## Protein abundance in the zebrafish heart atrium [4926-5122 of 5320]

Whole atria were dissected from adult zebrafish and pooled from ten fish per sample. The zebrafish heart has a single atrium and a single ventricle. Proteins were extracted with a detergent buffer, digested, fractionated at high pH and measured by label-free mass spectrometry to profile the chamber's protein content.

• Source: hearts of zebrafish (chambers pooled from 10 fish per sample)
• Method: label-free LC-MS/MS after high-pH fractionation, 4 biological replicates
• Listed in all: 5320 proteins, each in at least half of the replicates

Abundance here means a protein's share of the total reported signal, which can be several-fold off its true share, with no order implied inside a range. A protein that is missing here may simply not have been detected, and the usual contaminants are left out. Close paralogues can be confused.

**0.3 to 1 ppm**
gene name	accession	protein name
acbd5a	ENSDARP00000117266	acyl-Coenzyme A binding domain containing 5a
acy1	ENSDARP00000056150	aminoacylase 1
ADCY9	ENSDARP00000091804	adenylate cyclase 9
ahctf1	ENSDARP00000128519	AT hook containing transcription factor 1
aim1a	ENSDARP00000115118	absent in melanoma 1a
als2a	ENSDARP00000118825	amyotrophic lateral sclerosis 2a (juvenile)
angpt4	ENSDARP00000101081	angiopoietin 4
arglu1a/arglu1b	Q6P5L7	Arginine and glutamate-rich protein 1-A
ARHGEF17	ENSDARP00000087409	Rho guanine nucleotide exchange factor (GEF) 17
aspg	ENSDARP00000103166	asparaginase homolog (S. cerevisiae)
ATP9A	ENSDARP00000108114	ATPase, class II, type 9A
bcas3	ENSDARP00000123733	breast carcinoma amplified sequence 3
bnip3	ENSDARP00000108413	BCL2/adenovirus E1B interacting protein 3
borcs5	Q5XIX8	BLOC-1-related complex subunit 5
bpnt2	Q2YDR3	Inositol monophosphatase 3
C2orf88	P0C8S0	Small membrane A-kinase anchor protein
c6ast1	ENSDARP00000097842	six-cysteine containing astacin protease 1
CABZ01054965.1	ENSDARP00000108832	interleukin 1 receptor, type I
cfdp1	ENSDARP00000102660	RGD motif, leucine rich repeats, tropomodulin domain and proline-rich containing
chordc1a	ENSDARP00000041248	cysteine and histidine-rich domain (CHORD) containing 1a
chp2	ENSDARP00000008534	calcineurin-like EF hand protein 2
cmc2	Q6DHJ6	COX assembly mitochondrial protein 2 homolog
colec12	ENSDARP00000111997	collectin sub-family member 12
colgalt1	ENSDARP00000102260	collagen beta(1-O)galactosyltransferase 1
commd6	ENSDARP00000103441	COMM domain containing 6
commd7	ENSDARP00000053413	COMM domain containing 7
cpsf2	ENSDARP00000047211	cleavage and polyadenylation specific factor 2
cpsf3	ENSDARP00000040291	cleavage and polyadenylation specific factor 3
crtc3	ENSDARP00000068393	CREB regulated transcription coactivator 3
csrp1b	ENSDARP00000048886	cysteine and glycine-rich protein 1b
CU855890.3	ENSDARP00000111700	Uncharacterized protein
CU929160.1	ENSDARP00000109342	Uncharacterized protein
cyldl	ENSDARP00000111349	si:dkey-46i24.1
cyp2ae1	ENSDARP00000030778	cytochrome P450, family 2, subfamily AE, polypeptide 1
dennd5b	ENSDARP00000073917	DENN/MADD domain containing 5B
dhcr24	ENSDARP00000110651	24-dehydrocholesterol reductase
dlg2	ENSDARP00000073282	discs, large (Drosophila) homolog 2
dock1	ENSDARP00000097745	dedicator of cytokinesis 1
dpep2	ENSDARP00000098728	dipeptidase 3
dpt	ENSDARP00000073086	dermatopontin
e2f4	ENSDARP00000011396	E2F transcription factor 4
eif4enif1	ENSDARP00000113326	eukaryotic translation initiation factor 4E nuclear import factor 1
elmsan1a	ENSDARP00000116549	ELM2 and Myb/SANT-like domain containing 1
eno1b	ENSDARP00000113905	enolase 1b, (alpha)
ENSDARG00000043349	ENSDARP00000023685	myosin, light chain 2, regulatory, cardiac, slow
ENSDARG00000088041	ENSDARP00000127014	si:zfos-2269b6.1
ENSDARG00000088353	ENSDARP00000115095	si:dkey-16p6.1
ENSDARG00000090176	ENSDARP00000108859	complement component 3
ENSDARG00000090611	ENSDARP00000106012	CASK interacting protein 2
ENSDARG00000090744	ENSDARP00000111808	Uncharacterized protein
entpd5a	ENSDARP00000069996	ectonucleoside triphosphate diphosphohydrolase 5a
exosc1	ENSDARP00000078068	exosome component 1
f7	ENSDARP00000018993	coagulation factor VII
fam192a	ENSDARP00000106113	family with sequence similarity 192, member A
fam49ba	ENSDARP00000039716	family with sequence similarity 49, member Ba
fblim1	ENSDARP00000112948	filamin binding LIM protein 1
FMC1	ENSDARP00000053891	chromosome 7 open reading frame 55
fnbp1l	ENSDARP00000045037	formin binding protein 1-like
ftr80	ENSDARP00000057369	tripartite motif containing 47
ftr96	ENSDARP00000034418	tripartite motif containing 47
gba	ENSDARP00000098103	glucosidase, beta, acid
gdpd3a	ENSDARP00000094523	glycerophosphodiester phosphodiesterase domain containing 3a
grhprb	ENSDARP00000117985	glyoxylate reductase/hydroxypyruvate reductase b
gtpbp3	ENSDARP00000004190	GTP binding protein 3
h6pd	ENSDARP00000124115	hexose-6-phosphate dehydrogenase (glucose 1-dehydrogenase)
hnmt	ENSDARP00000113843	histamine N-methyltransferase
hsd17b14	ENSDARP00000071579	hydroxysteroid (17-beta) dehydrogenase 14
htatsf1	ENSDARP00000073630	HIV TAT specific factor 1
iah1	Q503L4	Isoamyl acetate-hydrolyzing esterase 1 homolog
ical1	ENSDARP00000074858	islet cell autoantigen 1-like
ifit16	ENSDARP00000074012	
ipo11	ENSDARP00000045294	importin 11
irf2bp2a	ENSDARP00000117801	interferon regulatory factor 2 binding protein 2a
isg15	ENSDARP00000112153	ISG15 ubiquitin-like modifier
IWS1	ENSDARP00000111339	IWS1 homolog (S. cerevisiae)
kdelc1	ENSDARP00000042296	KDEL (Lys-Asp-Glu-Leu) containing 1
kin	ENSDARP00000072990	KIN, antigenic determinant of recA protein homolog (mouse)
kras	ENSDARP00000021124	v-Ki-ras2 Kirsten rat sarcoma viral oncogene homolog
ky	ENSDARP00000097688	kyphoscoliosis peptidase
larp4b	ENSDARP00000083939	La ribonucleoprotein domain family, member 4B
ldb1a	ENSDARP00000107739	LIM-domain binding factor 1a
lmf2a	ENSDARP00000106339	lipase maturation factor 2a
lnx2b	ENSDARP00000096499	ligand of numb-protein X 2b
lpgat1	ENSDARP00000115456	lysophosphatidylglycerol acyltransferase 1
lrch1	ENSDARP00000101690	leucine-rich repeats and calponin homology (CH) domain containing 1
LRCH3	ENSDARP00000125877	leucine-rich repeats and calponin homology (CH) domain containing 3
LTN1	ENSDARP00000013392	listerin E3 ubiquitin protein ligase 1
lyrm9	B3DFV0	LYR motif-containing protein 9
map3k5	ENSDARP00000046640	mitogen-activated protein kinase kinase kinase 5
med18	Q7T3H7	Mediator of RNA polymerase II transcription subunit 18
med8	ENSDARP00000027433	mediator complex subunit 8
mios	ENSDARP00000109722	missing oocyte, meiosis regulator, homolog (Drosophila)
mrps24	ENSDARP00000062347	mitochondrial ribosomal protein S24
NDUFAF3	ENSDARP00000109973	NADH dehydrogenase (ubiquinone) complex I, assembly factor 3
nedd4a	ENSDARP00000058160	neural precursor cell expressed, developmentally down-regulated 4, E3 ubiquitin protein ligase
nelfe	ENSDARP00000124545	negative elongation factor complex member E
nfybb	ENSDARP00000127511	nuclear transcription factor Y, beta b
nkx2.5	ENSDARP00000016308	NK2 transcription factor related 5
nol11	ENSDARP00000032159	nucleolar protein 11
nosip	Q5U3S7	Nitric oxide synthase-interacting protein
npl	ENSDARP00000027094	N-acetylneuraminate pyruvate lyase (dihydrodipicolinate synthase)
nr2c2ap	ENSDARP00000115972	nuclear receptor 2C2-associated protein
nudt22	ENSDARP00000121110	nudix (nucleoside diphosphate linked moiety X)-type motif 22
numb	ENSDARP00000094127	numb homolog (Drosophila)
osbpl2b	ENSDARP00000006917	oxysterol binding protein-like 2b
paf1	ENSDARP00000064443	paf1, RNA polymerase II associated factor, homolog (S. cerevisiae)
pak1ip1	Q6TNS2	p21-activated protein kinase-interacting protein 1-like
PARP14	ENSDARP00000122524	
PDCL3	ENSDARP00000012506	phosducin-like 3
pecam1	ENSDARP00000079164	platelet/endothelial cell adhesion molecule 1
pet100	ENSDARP00000129711	PET100 homolog (S. cerevisiae)
pex3	ENSDARP00000023925	peroxisomal biogenesis factor 3
pigq	ENSDARP00000114962	phosphatidylinositol glycan, class Q
plxna2	ENSDARP00000120287	plexin A2
polr2j	ENSDARP00000050901	polymerase (RNA) II (DNA directed) polypeptide J
polr3b	ENSDARP00000085899	polymerase (RNA) III (DNA directed) polypeptide B
ppap2d	ENSDARP00000092978	
ppfibp1	ENSDARP00000090596	PTPRF interacting protein, binding protein 1 (liprin beta 1)
pphln1	ENSDARP00000067174	periphilin 1
ppp1r10	ENSDARP00000112783	protein phosphatase 1, regulatory subunit 10
PPP1R21	ENSDARP00000028927	protein phosphatase 1, regulatory subunit 21
ppp4r2a	ENSDARP00000036492	protein phosphatase 4, regulatory subunit 2a
pptc7b	ENSDARP00000069041	PTC7 protein phosphatase homolog b (S. cerevisiae)
pros1	ENSDARP00000089398	protein S (alpha)
ptpn9b	ENSDARP00000101761	protein tyrosine phosphatase, non-receptor type 9, b
pum2	ENSDARP00000081013	pumilio homolog 2 (Drosophila)
rab1bb	ENSDARP00000073437	RAB1B, member RAS oncogene family b
rab4a	Q6PHI9	Ras-related protein Rab-4A
ralaa	ENSDARP00000066862	v-ral simian leukemia viral oncogene homolog Aa (ras related)
ralbp1	ENSDARP00000109736	ralA binding protein 1
raph1a	ENSDARP00000061155	Ras association (RalGDS/AF-6) and pleckstrin homology domains 1
rbms3	ENSDARP00000111938	RNA binding motif, single stranded interacting protein
rdh14a	ENSDARP00000057420	retinol dehydrogenase 14a (all-trans/9-cis/11-cis)
rell2	ENSDARP00000063558	RELT-like 2
renbp	ENSDARP00000119170	renin binding protein
rmdn2	ENSDARP00000103159	regulator of microtubule dynamics 2
rnf181	Q7ZW78	E3 ubiquitin-protein ligase RNF181
rpz2	ENSDARP00000106769	rapunzel 2
rqcd1	ENSDARP00000047463	RCD1 required for cell differentiation1 homolog (S. pombe)
rraga	ENSDARP00000057448	Ras-related GTP binding A
ryr3	ENSDARP00000116678	ryanodine receptor 3
sde2	ENSDARP00000043773	SDE2 telomere maintenance homolog (S. pombe)
shank3b	ENSDARP00000116758	SH3 and multiple ankyrin repeat domains 3b
si:ch1073-219n12.1	ENSDARP00000087453	
si:ch211-114c12.2	ENSDARP00000032320	
si:ch211-152p11.4	ENSDARP00000123121	
si:ch211-197g15.8	ENSDARP00000125020	
si:ch211-259g3.4	ENSDARP00000127487	
si:dkey-219c3.2	ENSDARP00000100701	si:dkey-219c3.2
si:dkey-228b2.5	ENSDARP00000099783	si:dkey-228b2.5
si:dkey-238o13.4	ENSDARP00000097753	si:dkey-238o13.4
si:dkey-267n13.1	ENSDARP00000051730	Uncharacterized protein
si:dkey-58f10.12	ENSDARP00000114280	si:dkey-58f10.12
si:dkeyp-110e4.6	ENSDARP00000083110	si:dkeyp-110e4.6
si:rp71-36a1.1	ENSDARP00000116838	
smarca4a	ENSDARP00000120295	SWI/SNF related, matrix associated, actin dependent regulator of chromatin, subfamily a, member 4
smc4	ENSDARP00000108838	structural maintenance of chromosomes 4
snx24	ENSDARP00000070045	sorting nexin 24
sorl1	ENSDARP00000129655	sortilin-related receptor, L(DLR class) A repeats containing
spon1b	ENSDARP00000034007	spondin 1b
srgap2	B0S6J3	SLIT-ROBO Rho GTPase-activating protein 2
srsf10b	ENSDARP00000091866	serine/arginine-rich splicing factor 10
ssrp1a	ENSDARP00000114529	structure specific recognition protein 1a
stab2	ENSDARP00000116540	stabilin 2
stim1a	ENSDARP00000080300	stromal interaction molecule 1a
stx10	ENSDARP00000098502	Uncharacterized protein
syn2a	ENSDARP00000067530	synapsin IIa
taf5	ENSDARP00000015825	TAF5 RNA polymerase II, TATA box binding protein (TBP)-associated factor
tep1	ENSDARP00000056535	telomerase-associated protein 1
tle3b	O13168	Transducin-like enhancer protein 3-B
tmed4	ENSDARP00000119402	transmembrane emp24 protein transport domain containing 4
tmtc3	ENSDARP00000128595	transmembrane and tetratricopeptide repeat containing 3
tor1	ENSDARP00000128790	torsin family 1
tra2b	ENSDARP00000016139	transformer 2 beta homolog (Drosophila)
trappc2	ENSDARP00000090467	EGF-like-domain, multiple 6
trioa	ENSDARP00000081489	trio Rho guanine nucleotide exchange factor a
ubash3ba	ENSDARP00000117135	ubiquitin associated and SH3 domain containing B
ubr3	ENSDARP00000111269	ubiquitin protein ligase E3 component n-recognin 3
ubxn7	ENSDARP00000012036	UBX domain protein 7
ugt5b2	ENSDARP00000022958	UDP glucuronosyltransferase 5 family, polypeptide B4
vcanb	ENSDARP00000003376	versican b
vipas39	ENSDARP00000041450	VPS33B interacting protein, apical-basolateral polarity regulator, spe-39 homolog
virma	ENSDARP00000115495	
vps37b	ENSDARP00000073103	vacuolar protein sorting 37 homolog B (S. cerevisiae)
vps50	ENSDARP00000101077	coiled-coil domain containing 132
vtna	ENSDARP00000072202	vitronectin a
wdr54	ENSDARP00000019506	WD repeat domain 54
wrnip1	ENSDARP00000010591	Werner helicase interacting protein 1
wu:ft63e05	ENSDARP00000103018	component of oligomeric golgi complex 1
zgc:101549	ENSDARP00000054816	N-acetylneuraminic acid synthase
zgc:112160	ENSDARP00000058066	
zgc:112242	ENSDARP00000107419	
zgc:171298	ENSDARP00000026070	protein tyrosine phosphatase, receptor type, f polypeptide (PTPRF), interacting protein (liprin), alpha 1
zgc:195023	ENSDARP00000069386	
zgc:55891	ENSDARP00000125552	T-cell, immune regulator 1, ATPase, H+ transporting, lysosomal V0 subunit A3
zgc:56525	ENSDARP00000032153	golgi membrane protein 1
zgc:66014	ENSDARP00000055445	